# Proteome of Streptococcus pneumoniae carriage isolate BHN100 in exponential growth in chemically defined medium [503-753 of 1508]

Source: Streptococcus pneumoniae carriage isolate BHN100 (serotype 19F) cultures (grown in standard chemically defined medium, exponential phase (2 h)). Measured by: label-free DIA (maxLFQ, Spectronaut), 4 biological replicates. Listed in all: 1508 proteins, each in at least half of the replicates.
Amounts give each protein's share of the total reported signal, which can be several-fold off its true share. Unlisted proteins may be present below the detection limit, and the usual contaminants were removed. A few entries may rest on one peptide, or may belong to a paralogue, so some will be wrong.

- BHN100_00906, hypothetical protein | 0.02%
- BHN100_01548, putative sugar transferase EpsL | 0.02%
- BHN418_02024, hypothetical protein | 0.02%
- BHN100_00713, Pyridoxal 5'-phosphate synthase subunit PdxT | 0.02%
- BHN100_00955, hypothetical protein | 0.02%
- BHN100_00165, 4-hydroxy-tetrahydrodipicolinate reductase | 0.02%
- BHN100_00596, Pyrimidine-nucleoside phosphorylase | 0.02%
- BHN100_01475, Putative pre-16S rRNA nuclease | 0.02%
- BHN100_00685, L-cystine transport system permease protein YecS | 0.02%
- BHN100_01750, HTH-type transcriptional regulator MalR | 0.02%
- BHN100_01337, Sortase A | 0.02%
- BHN100_01920, Bifunctional purine biosynthesis protein PurH | 0.02%
- BHN100_00461, hypothetical protein | 0.02%
- BHN100_00999, Xaa-Pro dipeptidase | 0.02%
- BHN100_01282, Ribulose-phosphate 3-epimerase | 0.02%
- BHN100_01127, CDP-diacylglycerol--glycerol-3-phosphate 3-phosphatidyltransferase | 0.02%
- BHN100_00422, Regulatory protein MsrR | 0.02%
- BHN100_00451, Phosphate transport system permease protein PstC | 0.02%
- BHN100_01560, Transcription termination/antitermination protein NusG | 0.02%
- BHN100_00855, Aminodeoxychorismate/anthranilate synthase component 2 | 0.02%
- BHN100_00992, Spermidine/spermine N(1)-acetyltransferase | 0.02%
- BHN100_01726, Type I restriction enzyme EcoKI M protein | 0.02%
- BHN100_01766, GMP reductase | 0.019%
- BHN100_01770, 5-amino-6-(5-phospho-D-ribitylamino)uracil phosphatase YbjI | 0.019%
- BHN100_01078, Heat shock protein 15 | 0.019%
- BHN100_00218, Phosphoenolpyruvate carboxylase | 0.019%
- BHN100_00416, Adapter protein MecA | 0.019%
- BHN100_01291, Putative TrmH family tRNA/rRNA methyltransferase | 0.019%
- BHN100_00162, Phosphoglucosamine mutase | 0.019%
- BHN100_02014, Acetyl-coenzyme A carboxylase carboxyl transferase subunit alpha | 0.019%
- BHN100_00309, hypothetical protein | 0.019%
- BHN100_00957, Cell division protein FtsL | 0.019%
- BHN100_00937, hypothetical protein | 0.019%
- BHN100_00236, Undecaprenyl-diphosphatase | 0.019%
- BHN100_01112, Accessory gene regulator A | 0.019%
- BHN100_01842, ATP-dependent Clp protease ATP-binding subunit ClpC | 0.019%
- BHN100_00526, Flavodoxin | 0.019%
- BHN100_01860, Dihydroorotase | 0.019%
- BHN100_01147, Carboxynorspermidine synthase | 0.019%
- BHN100_00373, Manganese transport system membrane protein MntB | 0.019%
- BHN100_00943, HTH-type transcriptional regulator GmuR | 0.019%
- BHN100_02028, Putative acetolactate synthase small subunit | 0.019%
- BHN100_01545, Alkanal monooxygenase alpha chain | 0.018%
- BHN100_01793, Galactose-6-phosphate isomerase subunit LacB | 0.018%
- BHN100_00976, hypothetical protein | 0.018%
- BHN100_00334, Ribose operon repressor | 0.018%
- BHN100_00155, 2-iminobutanoate/2-iminopropanoate deaminase | 0.018%
- BHN100_00464, HPr kinase/phosphorylase | 0.018%
- BHN100_01410, hypothetical protein | 0.018%
- BHN100_00229, ABC transporter ATP-binding protein NatA | 0.018%
- BHN100_00785, hypothetical protein | 0.018%
- BHN100_01534, Putative ribosomal N-acetyltransferase YdaF | 0.018%
- BHN100_00625, Accessory gene regulator protein A | 0.018%
- BHN100_01775, Membrane-bound lytic murein transglycosylase F | 0.018%
- BHN100_00899, Phosphoglycolate phosphatase | 0.018%
- BHN100_01719, PTS system fructose-specific EIIABC component | 0.018%
- BHN100_00068, hypothetical protein | 0.018%
- BHN100_01754, putative ABC transporter ATP-binding protein | 0.018%
- BHN100_00925, hypothetical protein | 0.018%
- BHN100_00222, hypothetical protein | 0.018%
- BHN100_00313, Bifunctional riboflavin kinase/FMN adenylyltransferase | 0.018%
- BHN100_00169, Calcium-transporting ATPase 1 | 0.018%
- BHN100_00157, Putative gluconeogenesis factor | 0.017%
- BHN100_00437, hypothetical protein | 0.017%
- BHN100_00410, 5-methylthioadenosine/S-adenosylhomocysteine deaminase | 0.017%
- BHN100_00116, Bifunctional folate synthesis protein | 0.017%
- BHN100_00250, Aminopyrimidine aminohydrolase | 0.017%
- BHN100_01817, DNA ligase | 0.017%
- BHN100_01084, hypothetical protein | 0.017%
- BHN100_01935, Catechol-2,3-dioxygenase | 0.017%
- BHN100_00535, Ribose-phosphate pyrophosphokinase | 0.017%
- BHN100_01317, Protein RecA | 0.017%
- BHN100_01378, Primosomal protein DnaI | 0.017%
- BHN100_01125, putative zinc protease | 0.017%
- BHN100_01730, Xaa-Pro dipeptidyl-peptidase | 0.017%
- BHN100_01734, hypothetical protein | 0.017%
- BHN100_00553, hypothetical protein | 0.017%
- BHN100_00904, Pyrrolidone-carboxylate peptidase | 0.017%
- BHN100_00684, Beta-barrel assembly-enhancing protease | 0.017%
- BHN100_01845, Formylaminopyrimidine-binding protein | 0.017%
- BHN100_02085, Replicative DNA helicase | 0.017%
- BHN100_01918, Phosphoribosylglycinamide formyltransferase | 0.017%
- BHN100_00115, Response regulator ArlR | 0.017%
- BHN100_00122, 5-amino-6-(5-phospho-D-ribitylamino)uracil phosphatase YitU | 0.017%
- BHN100_00626, Sensor protein CitS | 0.017%
- BHN100_02013, Acetyl-coenzyme A carboxylase carboxyl transferase subunit beta | 0.016%
- BHN100_00538, DNA repair protein RadA | 0.016%
- BHN100_00804, hypothetical protein | 0.016%
- BHN100_01266, Putative bifunctional phosphatase/peptidyl-prolyl cis-trans isomerase | 0.016%
- BHN100_00910, Alcohol dehydrogenase | 0.016%
- BHN100_01294, Ribosomal RNA small subunit methyltransferase D | 0.016%
- BHN100_01852, Tyrosine recombinase XerS | 0.016%
- BHN100_00151, Dihydrofolate reductase | 0.016%
- BHN100_00504, Carbamoyl-phosphate synthase small chain | 0.016%
- BHN100_00002, hypothetical protein | 0.016%
- BHN100_01785, Coenzyme A biosynthesis bifunctional protein CoaBC | 0.016%
- BHN100_02007, Malonyl CoA-acyl carrier protein transacylase | 0.016%
- BHN100_00658, HTH-type transcriptional regulator GlnR | 0.016%
- BHN100_00897, Threonine synthase | 0.016%
- BHN100_00614, Protein GrpE | 0.016%
- BHN100_01278, putative ABC transporter ATP-binding protein YknY | 0.016%
- BHN100_00581, Bifunctional protein FolD protein | 0.016%
- BHN100_01415, Nicotinate-nucleotide adenylyltransferase | 0.016%
- BHN100_00318, Oligoendopeptidase F, plasmid | 0.016%
- BHN100_01784, Coenzyme A biosynthesis bifunctional protein CoaBC | 0.016%
- BHN100_02004, 3-oxoacyl-[acyl-carrier-protein] synthase 3 | 0.016%
- BHN100_00760, Ribonuclease R | 0.016%
- BHN100_00424, Shikimate kinase | 0.016%
- BHN100_00014, hypothetical protein | 0.016%
- BHN100_01419, hypothetical protein | 0.016%
- BHN100_01720, DNA translocase FtsK | 0.016%
- BHN100_00311, putative oxidoreductase | 0.016%
- BHN100_01385, Multidrug efflux system ATP-binding protein | 0.016%
- BHN100_00566, hypothetical protein | 0.016%
- BHN100_01366, Holo-[acyl-carrier-protein] synthase | 0.015%
- BHN100_00205, UDP-N-acetylglucosamine 1-carboxyvinyltransferase | 0.015%
- BHN100_01714, hypothetical protein | 0.015%
- BHN100_01191, Peptide chain release factor 1 | 0.015%
- BHN100_01154, HTH-type transcriptional regulator CysB | 0.015%
- BHN100_02071, N-acetyldiaminopimelate deacetylase | 0.015%
- BHN100_00958, Penicillin-binding protein 2X | 0.015%
- BHN100_01859, hypothetical protein | 0.015%
- BHN100_01136, tRNA-dihydrouridine synthase B | 0.015%
- BHN100_00174, Peroxide stress resistance protein YaaA | 0.015%
- BHN100_00756, Oligoendopeptidase F, plasmid | 0.015%
- BHN100_01790, Putative metallo-hydrolase YycJ | 0.015%
- BHN100_00091, Bifunctional ligase/repressor BirA | 0.015%
- BHN100_00502, hypothetical protein | 0.015%
- BHN100_01541, Putative zinc metalloprotease | 0.015%
- BHN100_01008, Trehalose import ATP-binding protein SugC | 0.015%
- BHN100_00768, hypothetical protein | 0.015%
- BHN100_00558, Phosphoenolpyruvate-dependent phosphotransferase system | 0.015%
- BHN100_01701, Putative peptidyl-prolyl cis-trans isomerase | 0.015%
- BHN100_02025, hypothetical protein | 0.015%
- BHN100_01974, Mid-cell-anchored protein Z | 0.014%
- BHN100_00084, hypothetical protein | 0.014%
- BHN100_01679, ATP-dependent Clp protease proteolytic subunit | 0.014%
- BHN100_00105, Cysteine desulfurase IscS | 0.014%
- BHN100_01753, DNA mismatch repair protein MutS | 0.014%
- BHN100_01977, Autolysin | 0.014%
- BHN100_00207 | 0.014%
- BHN100_00681, ATP synthase epsilon chain | 0.014%
- BHN100_00764, Formamidopyrimidine-DNA glycosylase | 0.014%
- BHN100_00392, D-alanine--D-alanine ligase | 0.014%
- BHN100_00868, PTS system cellobiose-specific EIIB component | 0.014%
- BHN100_00857, Indole-3-glycerol phosphate synthase | 0.014%
- BHN100_00164, DegV domain-containing protein | 0.014%
- BHN100_00196, Putative glutamine amidotransferase | 0.014%
- BHN100_01776, hypothetical protein | 0.014%
- BHN100_01284, hypothetical protein | 0.014%
- BHN100_00765 | 0.014%
- BHN100_02045, hypothetical protein | 0.014%
- BHN100_00951, HTH-type transcriptional regulator KdgR | 0.014%
- BHN100_01238, High-affinity zinc uptake system ATP-binding protein ZnuC | 0.014%
- BHN100_01921, Phosphoribosylamine--glycine ligase | 0.014%
- BHN100_00269, Putative carboxypeptidase YodJ | 0.014%
- BHN100_00729, hypothetical protein | 0.013%
- BHN100_01183, 23S rRNA (uracil-C(5))-methyltransferase RlmCD | 0.013%
- BHN100_00860, Tryptophan synthase alpha chain | 0.013%
- BHN100_01756, CutC-like protein | 0.013%
- BHN100_00425, 3-phosphoshikimate 1-carboxyvinyltransferase | 0.013%
- BHN100_00460, Oxygen-independent coproporphyrinogen-III oxidase-like protein | 0.013%
- BHN100_01778, hypothetical protein | 0.013%
- BHN100_00983, Mycothiol acetyltransferase | 0.013%
- BHN100_00198, ATP-dependent DNA helicase PcrA | 0.013%
- BHN100_01915, Phosphoribosylformylglycinamidine synthase | 0.013%
- BHN100_00397, ABC transporter ATP-binding protein YxdL | 0.013%
- BHN100_01285, 3'-5' exoribonuclease YhaM | 0.013%
- BHN100_01085, hypothetical protein | 0.013%
- BHN100_01539, Isoprenyl transferase | 0.013%
- BHN100_00112, hypothetical protein | 0.013%
- BHN100_01404, DNA-directed RNA polymerase subunit omega | 0.013%
- BHN100_01308, putative ABC transporter ATP-binding protein YknY | 0.013%
- BHN100_01029, Glucose-6-phosphate isomerase | 0.013%
- BHN100_00308 | 0.013%
- BHN100_01783, Pantothenic acid transporter PanT | 0.013%
- BHN100_01581, Translation initiation factor IF-2 | 0.013%
- BHN100_01816, Pullulanase | 0.013%
- BHN100_02081, Maltodextrin phosphorylase | 0.013%
- BHN100_00861, hypothetical protein | 0.013%
- BHN100_00322, hypothetical protein | 0.013%
- BHN100_01973, Ribosomal RNA large subunit methyltransferase K/L | 0.013%
- BHN100_00716, hypothetical protein | 0.013%
- BHN100_00667, UDP-N-acetylmuramate--L-alanine ligase | 0.013%
- BHN100_01862, Uracil-DNA glycosylase | 0.013%
- BHN100_00694, Glycerol facilitator-aquaporin gla | 0.013%
- BHN100_01713, D-alanyl-D-alanine carboxypeptidase DacA | 0.013%
- BHN100_00565, High-affinity zinc uptake system binding-protein ZnuA | 0.013%
- BHN100_01894, Macrolide export ATP-binding/permease protein MacB | 0.013%
- BHN100_00305, Thymidylate synthase | 0.013%
- BHN100_01019, 30S ribosomal protein S1 | 0.013%
- BHN100_01038, DNA topoisomerase 4 subunit A | 0.013%
- BHN100_00394, Penicillin-binding protein 2B | 0.013%
- BHN100_00578, hypothetical protein | 0.012%
- BHN100_01328, Exodeoxyribonuclease 7 large subunit | 0.012%
- BHN100_00806, Tyrosine recombinase XerD-like protein | 0.012%
- BHN100_00735, hypothetical protein | 0.012%
- BHN100_01054, hypothetical protein | 0.012%
- BHN100_00676, ATP synthase subunit b | 0.012%
- BHN100_01446, D-methionine-binding lipoprotein MetQ | 0.012%
- BHN100_00531, DNA polymerase I | 0.012%
- BHN100_00840, putative multidrug resistance ABC transporter ATP-binding/permease protein YheI | 0.012%
- BHN100_01674, Ferredoxin--NADP reductase | 0.012%
- BHN100_00301, Aminodeoxychorismate synthase component 1 | 0.012%
- BHN100_00750, hypothetical protein | 0.012%
- BHN100_00011, Antitoxin PezA | 0.012%
- BHN100_00204, hypothetical protein | 0.012%
- BHN100_01120, Tryptophan--tRNA ligase 2 | 0.012%
- BHN100_01914, Phosphoribosylaminoimidazole-succinocarboxamide synthase | 0.012%
- BHN100_00300, Immunoglobulin A1 protease | 0.012%
- BHN100_01801, Lactose phosphotransferase system repressor | 0.012%
- BHN100_00579, Arginine transport system permease protein ArtQ | 0.012%
- BHN100_01433, Cell division protein DivIB | 0.012%
- BHN100_01160, Pyrroline-5-carboxylate reductase | 0.012%
- BHN100_01891, hypothetical protein | 0.012%
- BHN100_00432, Ribosomal RNA large subunit methyltransferase I | 0.012%
- BHN100_01853, Lipoate-protein ligase LplJ | 0.012%
- BHN100_01710, Cysteine desulfurase SufS | 0.012%
- BHN100_00975, Sensory transduction protein regX3 | 0.012%
- BHN100_01990, ATP-dependent RecD-like DNA helicase | 0.012%
- BHN100_00054, NADP-dependent 3-hydroxy acid dehydrogenase YdfG | 0.012%
- BHN100_01558, Penicillin-binding protein 1F | 0.012%
- BHN100_00454, Fructose-1,6-bisphosphatase/inositol-1-monophosphatase | 0.012%
- BHN100_00421, hypothetical protein | 0.012%
- BHN100_00256, Lipid II:glycine glycyltransferase | 0.012%
- BHN100_00732, HTH-type transcriptional repressor YvoA | 0.012%
- BHN100_00342, hypothetical protein | 0.012%
- BHN100_00598, Cytidine deaminase | 0.012%
- BHN100_00386, Pyridoxal phosphate homeostasis protein | 0.012%
- BHN100_01692, DEAD-box ATP-dependent RNA helicase CshB | 0.011%
- BHN100_01181, Fe(3+)-citrate-binding protein YfmC | 0.011%
- BHN100_00184, General stress protein 13 | 0.011%
- BHN100_00577, ATP-dependent Clp protease ATP-binding subunit ClpE | 0.011%
- BHN100_01525, Glucitol operon repressor | 0.011%
- BHN100_01950, tRNA uridine 5-carboxymethylaminomethyl modification enzyme MnmG | 0.011%
- BHN100_00909, N-acetylgalactosamine-6-phosphate deacetylase | 0.011%
- BHN100_02073, putative inner membrane transporter YicL | 0.011%
- BHN100_00911, hypothetical protein | 0.011%
- BHN100_00474, hypothetical protein | 0.011%
- BHN100_01857, Acetoin:2,6-dichlorophenolindophenol oxidoreductase subunit alpha | 0.011%
- BHN100_01672, HTH-type transcriptional activator mta | 0.011%
- BHN100_00503, Carbamoyl-phosphate synthase large chain | 0.011%
- BHN100_01723, putative tRNA sulfurtransferase | 0.011%
- BHN100_01274, Ribonuclease M5 | 0.011%
- BHN100_00393, Recombination protein RecR | 0.011%
- BHN100_00499, Ribitol-5-phosphate cytidylyltransferase | 0.011%
- BHN100_01149, Agmatine deiminase | 0.011%
- BHN100_00158, putative cell division protein WhiA | 0.011%
- BHN100_00320, Ribosomal protein L11 methyltransferase | 0.011%
- BHN100_01995, Endonuclease MutS2 | 0.011%
- BHN100_00364, Putative HTH-type transcriptional regulator YwnA | 0.011%